EP300-interacting inhibitor of differentiation 2 (Eid2), Mus musculus [Q6X7S9]

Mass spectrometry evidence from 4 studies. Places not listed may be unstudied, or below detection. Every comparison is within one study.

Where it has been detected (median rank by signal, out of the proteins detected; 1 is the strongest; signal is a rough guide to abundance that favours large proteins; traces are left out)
* soleus muscle — #2700 of 4800 (1 study)
* primary neurons — #5500 of 9200 (1 study)
* cortical neurons — #5500 of 8600 (1 study)

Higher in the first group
* sorted male germ cells from mouse testis; early pachytene vs zygotene spermatocytes: quantified only in Early pachytene (n=3)

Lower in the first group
* sorted male germ cells from mouse testis; zygotene vs leptotene spermatocytes: quantified only in Leptotene (n=3)
* sorted male germ cells from mouse testis; early diplotene vs late pachytene spermatocytes: 1.9x (n=3)